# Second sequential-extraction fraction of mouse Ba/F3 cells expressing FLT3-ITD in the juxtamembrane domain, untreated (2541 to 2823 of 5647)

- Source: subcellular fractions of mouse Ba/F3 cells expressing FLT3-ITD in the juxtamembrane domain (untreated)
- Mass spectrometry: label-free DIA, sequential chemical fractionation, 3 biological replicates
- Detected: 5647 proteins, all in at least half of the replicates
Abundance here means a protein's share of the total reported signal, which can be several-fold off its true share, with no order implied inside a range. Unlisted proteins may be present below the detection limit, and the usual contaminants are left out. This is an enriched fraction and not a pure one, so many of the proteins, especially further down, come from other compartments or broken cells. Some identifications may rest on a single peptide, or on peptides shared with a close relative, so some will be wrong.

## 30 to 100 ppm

| gene name | description |
| --- | --- |
| 2410004B18Rik |  |
| 5730455P16Rik |  |
| Acot13 | Acyl-coenzyme A thioesterase 13 |
| Actr3b | Actin-related protein 3B |
| Acy1 | Aminoacylase-1 |
| Adam10 | Disintegrin and metalloproteinase domain-containing protein 10 |
| Adgrg1 | Adhesion G-protein coupled receptor G1 |
| Adsl | Adenylosuccinate lyase |
| Akr1a1 | Aldo-keto reductase family 1 member A1 |
| Ankrd17 | Ankyrin repeat domain-containing protein 17 |
| Ap1s3 | AP-1 complex subunit sigma-3 |
| Ap3d1 | AP-3 complex subunit delta-1 |
| Arhgap1 | Rho GTPase-activating protein 1 |
| Arhgap15 | Rho GTPase-activating protein 15 |
| Arhgef6 | Rho guanine nucleotide exchange factor 6 |
| Arhgef7 | Rho guanine nucleotide exchange factor 7 |
| Arl6ip4 | ADP-ribosylation factor-like protein 6-interacting protein 4 |
| Asrgl1 | Isoaspartyl peptidase/L-asparaginase |
| Asxl2 | Putative Polycomb group protein ASXL2 |
| Atf2 | Cyclic AMP-dependent transcription factor ATF-2 |
| Atf7ip | Activating transcription factor 7-interacting protein 1 |
| Atg7 | Ubiquitin-like modifier-activating enzyme ATG7 |
| Atl3 | Atlastin-3 |
| Atrip | ATR-interacting protein |
| Bak1 | Bcl-2 homologous antagonist/killer |
| Bcap29 | B-cell receptor-associated protein 29 |
| Blvrb | Flavin reductase (NADPH) |
| Brip1 | Fanconi anemia group J protein homolog |
| Brms1l | Breast cancer metastasis-suppressor 1-like protein |
| C1d | Nuclear nucleic acid-binding protein C1D |
| Camk2g | Calcium/calmodulin-dependent protein kinase type II subunit gamma |
| Cbx2 | Chromobox protein homolog 2 |
| Ccdc124 | Coiled-coil domain-containing protein 124 |
| Ccdc9 | Coiled-coil domain-containing protein 9 |
| Ccnh | Cyclin-H |
| Cd68 | Macrosialin |
| Cdc26 | Anaphase-promoting complex subunit CDC26 |
| Cdca2 | Cell division cycle-associated protein 2 |
| Cdk8 | Cyclin-dependent kinase 8 |
| Chd2 | Chromodomain-helicase-DNA-binding protein 2 |
| Chid1 | Chitinase domain-containing protein 1 |
| Ciao2b | Cytosolic iron-sulfur assembly component 2B |
| Cic | Protein capicua homolog |
| Clasrp | CLK4-associating serine/arginine rich protein |
| Cltb | Clathrin light chain B |
| Cnot6l | CCR4-NOT transcription complex subunit 6-like |
| Cnpy3 | Protein canopy homolog 3 |
| Coil | Coilin |
| Commd1 | COMM domain-containing protein 1 |
| Cpne3 | Copine-3 |
| Cpt2 | Carnitine O-palmitoyltransferase 2, mitochondrial |
| Ctps1 | CTP synthase 1 |
| Cuta | Protein CutA |
| Cwc22 | Pre-mRNA-splicing factor CWC22 homolog |
| Cwc25 | Pre-mRNA-splicing factor CWC25 homolog |
| Dcps | m7GpppX diphosphatase |
| Ddi1 | Protein DDI1 homolog 1 |
| Ddt | D-dopachrome decarboxylase |
| Ddx19a | ATP-dependent RNA helicase DDX19A |
| Decr1 | 2,4-dienoyl-CoA reductase [(3E)-enoyl-CoA-producing], mitochondrial |
| Def6 | Differentially expressed in FDCP 6 |
| Dera | Deoxyribose-phosphate aldolase |
| Dhx33 | ATP-dependent RNA helicase DHX33 |
| Dnaja3 | DnaJ homolog subfamily A member 3, mitochondrial |
| Dnajc13 |  |
| Dst | Dystonin |
| Dus3l | tRNA-dihydrouridine(47) synthase [NAD(P)(+)]-like |
| Ebna1bp2 | Probable rRNA-processing protein EBP2 |
| Eef1e1 | Eukaryotic translation elongation factor 1 epsilon-1 |
| Eif2b2 | Translation initiation factor eIF2B subunit beta |
| Eml2 | Echinoderm microtubule-associated protein-like 2 |
| Enah | Protein enabled homolog |
| Epb41l3 | Band 4.1-like protein 3 |
| Erap1 | Endoplasmic reticulum aminopeptidase 1 |
| Erc1 | ELKS/Rab6-interacting/CAST family member 1 |
| Ercc1 | DNA excision repair protein ERCC-1 |
| Espl1 | Separin |
| Esyt1 | Extended synaptotagmin-1 |
| Ets1 | Protein C-ets-1 |
| Exoc6 | Exocyst complex component 6 |
| Fam76a | Protein FAM76A |
| Fam78b | Protein FAM78B |
| Fbrs | Probable fibrosin-1 |
| Fcer1g | High affinity immunoglobulin epsilon receptor subunit gamma |
| Fhl3 | Four and a half LIM domains protein 3 |
| Fibp | Acidic fibroblast growth factor intracellular-binding protein |
| Frmd8 | FERM domain-containing protein 8 |
| Fxn | Frataxin, mitochondrial |
| Gabarapl2 | Gamma-aminobutyric acid receptor-associated protein-like 2 |
| Gba |  |
| Gbf1 | Golgi-specific brefeldin A-resistance guanine nucleotide exchange factor 1 |
| Get4 | Golgi to ER traffic protein 4 homolog |
| Git2 | ARF GTPase-activating protein GIT2 |
| Gng2 | Guanine nucleotide-binding protein G(I)/G(S)/G(O) subunit gamma-2 |
| Gon4l | GON-4-like protein |
| Gpatch8 | G patch domain-containing protein 8 |
| Gpd1l | Glycerol-3-phosphate dehydrogenase 1-like protein |
| Gtf2h3 | General transcription factor IIH subunit 3 |
| Haus6 |  |
| Helb | DNA helicase B |
| Hmbox1 | Homeobox-containing protein 1 |
| Hmox1 | Heme oxygenase 1 |
| Hnrnph3 |  |
| Hsbp1 | Heat shock factor-binding protein 1 |
| Hsd17b12 | Very-long-chain 3-oxoacyl-CoA reductase |
| Hspa1l | Heat shock 70 kDa protein 1-like |
| Hspa2 | Heat shock-related 70 kDa protein 2 |
| Hspbp1 | Hsp70-binding protein 1 |
| Iah1 | Isoamyl acetate-hydrolyzing esterase 1 homolog |
| Iap |  |
| Idi1 | Isopentenyl-diphosphate Delta-isomerase 1 |
| Ikzf1 | DNA-binding protein Ikaros |
| Impa2 | Inositol monophosphatase 2 |
| Impdh1 | Inosine-5'-monophosphate dehydrogenase 1 |
| Ing4 | Inhibitor of growth protein 4 |
| Ino80e |  |
| Irf2bpl | Probable E3 ubiquitin-protein ligase IRF2BPL |
| Ist1 | IST1 homolog |
| Itga4 | Integrin alpha-4 |
| Kat2a | Histone acetyltransferase KAT2A |
| Kat5 | Histone acetyltransferase KAT5 |
| Kat8 | Histone acetyltransferase KAT8 |
| Kdelc1 |  |
| Kpna4 | Importin subunit alpha-3 |
| Kyat3 | Kynurenine--oxoglutarate transaminase 3 |
| Lamtor1 | Ragulator complex protein LAMTOR1 |
| Lima1 | LIM domain and actin-binding protein 1 |
| Lin37 | Protein lin-37 homolog |
| Lrrc41 | Leucine-rich repeat-containing protein 41 |
| Lrrc57 | Leucine-rich repeat-containing protein 57 |
| Lrrfip2 | Leucine-rich repeat flightless-interacting protein 2 |
| Ltn1 | E3 ubiquitin-protein ligase listerin |
| Mafg | Transcription factor MafG |
| Map4k1 | Mitogen-activated protein kinase kinase kinase kinase 1 |
| Mapk14 | Mitogen-activated protein kinase 14 |
| Mbtd1 | MBT domain-containing protein 1 |
| Mcl1 | Induced myeloid leukemia cell differentiation protein Mcl-1 homolog |
| Mcrip2 | MAPK regulated corepressor interacting protein 2 |
| Mecr | Enoyl-[acyl-carrier-protein] reductase, mitochondrial |
| Med26 | Mediator of RNA polymerase II transcription subunit 26 |
| Mgrn1 | E3 ubiquitin-protein ligase MGRN1 |
| Mitd1 | MIT domain-containing protein 1 |
| Mlec | Malectin |
| Mob4 | MOB-like protein phocein |
| Mogs | Mannosyl-oligosaccharide glucosidase |
| Mrpl46 | Large ribosomal subunit protein mL46 |
| Myh14 | Myosin-14 |
| Myh7b | Myosin-7B |
| Mylk | Myosin light chain kinase, smooth muscle |
| Myo1g | Unconventional myosin-Ig |
| Naa30 | N-alpha-acetyltransferase 30 |
| Nbeal2 | Neurobeachin-like protein 2 |
| Nek6 | Serine/threonine-protein kinase Nek6 |
| Nfu1 | NFU1 iron-sulfur cluster scaffold homolog, mitochondrial |
| Ngly1 | Peptide-N(4)-(N-acetyl-beta-glucosaminyl)asparagine amidase |
| Nkap | NF-kappa-B-activating protein |
| Nkapd1 |  |
| Nol11 | Nucleolar protein 11 |
| Nol9 | Polynucleotide 5'-hydroxyl-kinase NOL9 |
| Nop10 | H/ACA ribonucleoprotein complex subunit 3 |
| Nop14 | Nucleolar protein 14 |
| Npat | Protein NPAT |
| Npc2 | NPC intracellular cholesterol transporter 2 |
| Nup54 | Nuclear pore complex protein Nup54 |
| Nvl | Nuclear valosin-containing protein-like |
| Osbpl8 | Oxysterol-binding protein-related protein 8 |
| Parp14 | Protein mono-ADP-ribosyltransferase PARP14 |
| Pcca | Propionyl-CoA carboxylase alpha chain, mitochondrial |
| Pdlim1 | PDZ and LIM domain protein 1 |
| Pdpk1 | 3-phosphoinositide-dependent protein kinase 1 |
| Pdzd11 | PDZ domain-containing protein 11 |
| Pias1 | E3 SUMO-protein ligase PIAS1 |
| Pik3r1 | Phosphatidylinositol 3-kinase regulatory subunit alpha |
| Pik3r4 | Phosphoinositide 3-kinase regulatory subunit 4 |
| Pitpna | Phosphatidylinositol transfer protein alpha isoform |
| Pkn2 | Serine/threonine-protein kinase N2 |
| Plcg2 | 1-phosphatidylinositol 4,5-bisphosphate phosphodiesterase gamma-2 |
| Pms1 |  |
| Podxl | Podocalyxin |
| Pole2 | DNA polymerase epsilon subunit 2 |
| Polr2j | DNA-directed RNA polymerase II subunit RPB11 |
| Polr2m | DNA-directed RNA polymerase II subunit GRINL1A |
| Ppp2r5a | Serine/threonine-protein phosphatase 2A 56 kDa regulatory subunit alpha isoform |
| Ppp2r5e | Serine/threonine-protein phosphatase 2A 56 kDa regulatory subunit epsilon isoform |
| Ppp4r3a | Serine/threonine-protein phosphatase 4 regulatory subunit 3A |
| Ppp6r3 | Serine/threonine-protein phosphatase 6 regulatory subunit 3 |
| Pprc1 | Peroxisome proliferator-activated receptor gamma coactivator-related protein 1 |
| Prkaca | cAMP-dependent protein kinase catalytic subunit alpha |
| Prpf40b | Pre-mRNA-processing factor 40 homolog B |
| Prpsap1 | Phosphoribosyl pyrophosphate synthase-associated protein 1 |
| Prpsap2 | Phosphoribosyl pyrophosphate synthase-associated protein 2 |
| Psmd5 | 26S proteasome non-ATPase regulatory subunit 5 |
| Ptma | Prothymosin alpha |
| Ptpre | Receptor-type tyrosine-protein phosphatase epsilon |
| Pum2 | Pumilio homolog 2 |
| Pus1 | Pseudouridylate synthase 1 homolog |
| Pus7 | Pseudouridylate synthase 7 homolog |
| Pxk | PX domain-containing protein kinase-like protein |
| Rab4a | Ras-related protein Rab-4A |
| Rad54l | DNA repair and recombination protein RAD54-like |
| Ralgapa1 | Ral GTPase-activating protein subunit alpha-1 |
| Rap1gds1 | Rap1 GTPase-GDP dissociation stimulator 1 |
| Rasa1 |  |
| Rbm12b2 | RNA-binding protein 12B-B |
| Rbm28 | RNA-binding protein 28 |
| Rbm43 | RNA-binding protein 43 |
| Rbm47 | RNA-binding protein 47 |
| Reep5 | Receptor expression-enhancing protein 5 |
| Riok1 | Serine/threonine-protein kinase RIO1 |
| Rnpc3 | RNA-binding region-containing protein 3 |
| Rps6ka3 | Ribosomal protein S6 kinase alpha-3 |
| Rras2 | Ras-related protein R-Ras2 |
| Rrp1b | Ribosomal RNA processing protein 1 homolog B |
| Rrs1 | Ribosome biogenesis regulatory protein homolog |
| RtcA | RNA 3'-terminal phosphate cyclase |
| Samd1 | Sterile alpha motif domain-containing protein 1 |
| Sar1a | Small COPII coat GTPase SAR1A |
| Sbf1 | Myotubularin-related protein 5 |
| Scamp3 | Secretory carrier-associated membrane protein 3 |
| Scrib | Protein scribble homolog |
| Sdf4 | 45 kDa calcium-binding protein |
| Sec23ip | SEC23-interacting protein |
| Senp6 | Sentrin-specific protease 6 |
| Shmt1 | Serine hydroxymethyltransferase, cytosolic |
| Sirt7 | NAD-dependent protein deacetylase sirtuin-7 |
| Slc1a5 | Neutral amino acid transporter B(0) |
| Snapc4 | snRNA-activating protein complex subunit 4 |
| Snapin | SNARE-associated protein Snapin |
| Sp110 | Sp110 nuclear body protein |
| Spag7 | Sperm-associated antigen 7 |
| Spc25 | Kinetochore protein Spc25 |
| Spg21 | Maspardin |
| Sra1 | Steroid receptor RNA activator 1 |
| Srsf10 | Serine/arginine-rich splicing factor 10 |
| Ssr4 | Translocon-associated protein subunit delta |
| Stam | Signal transducing adapter molecule 1 |
| Stfa1 | Stefin-1 |
| Stxbp2 | Syntaxin-binding protein 2 |
| Sucla2 | Succinate--CoA ligase [ADP-forming] subunit beta, mitochondrial |
| Supt3 |  |
| Tacc1 | Transforming acidic coiled-coil-containing protein 1 |
| Taf5l | TAF5-like RNA polymerase II p300/CBP-associated factor-associated factor 65 kDa subunit 5L |
| Taf8 | Transcription initiation factor TFIID subunit 8 |
| Tax1bp1 | Tax1-binding protein 1 homolog |
| Tbc1d23 | TBC1 domain family member 23 |
| Tbk1 | Serine/threonine-protein kinase TBK1 |
| Tcf19 | Transcription factor 19-like protein |
| Tdp2 | Tyrosyl-DNA phosphodiesterase 2 |
| Thap11 | THAP domain-containing protein 11 |
| Thg1l | Probable tRNA(His) guanylyltransferase |
| Thop1 | Thimet oligopeptidase |
| Tjp2 | Tight junction protein 2 |
| Tlk1 | Serine/threonine-protein kinase tousled-like 1 |
| Tmem87a | Transmembrane protein 87A |
| Tnpo2 | Transportin-2 |
| Tom1l1 | TOM1-like protein 1 |
| Tpm4 | Tropomyosin alpha-4 chain |
| Trappc11 | Trafficking protein particle complex subunit 11 |
| Trappc5 | Trafficking protein particle complex subunit 5 |
| Trip10 | Cdc42-interacting protein 4 |
| Trip13 | Pachytene checkpoint protein 2 homolog |
| Tsfm | Elongation factor Ts, mitochondrial |
| Ttc33 | Tetratricopeptide repeat protein 33 |
| Twf2 | Twinfilin-2 |
| Txn2 | Thioredoxin, mitochondrial |
| Txnrd1 | Thioredoxin reductase 1, cytoplasmic |
| Uba6 | Ubiquitin-like modifier-activating enzyme 6 |
| Ubl4a | Ubiquitin-like protein 4A |
| Unk | RING finger protein unkempt homolog |
| Upf3b |  |
| Usp1 | Ubiquitin carboxyl-terminal hydrolase 1 |
| Usp5 | Ubiquitin carboxyl-terminal hydrolase 5 |
| Vav1 | Proto-oncogene vav |
| Vps28 | Vacuolar protein sorting-associated protein 28 homolog |
| Vps4b | Vacuolar protein sorting-associated protein 4B |
| Vps72 | Vacuolar protein sorting-associated protein 72 homolog |
| Wrap53 | Telomerase Cajal body protein 1 |
| Ythdc2 | 3'-5' RNA helicase YTHDC2 |
| Zbtb33 | Transcriptional regulator Kaiso |
| Zcchc10 | Zinc finger CCHC domain-containing protein 10 |
| Zfc3h1 |  |
| Znf24 | Zinc finger protein 24 |
| Zranb3 | DNA annealing helicase and endonuclease ZRANB3 |